Title: SCO3941 (Serine/threonineprotein kinase) in Streptomyces coelicolor

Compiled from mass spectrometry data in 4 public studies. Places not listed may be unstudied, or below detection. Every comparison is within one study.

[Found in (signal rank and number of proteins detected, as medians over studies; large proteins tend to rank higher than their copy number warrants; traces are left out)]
- cultured cells | no. 940 of 1900 (4 studies, 850 to 1100)

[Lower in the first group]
- Streptomyces coelicolor colonies grown on SFM agar | strain 2H1I vs wild type | 2× (n=3)
- Streptomyces coelicolor colonies grown on SFM agar | strain 8H1B vs wild type | 1.7× (n=3)
- Streptomyces coelicolor colonies grown on SFM agar | strain 9H1B vs wild type | 1.6× (n=3)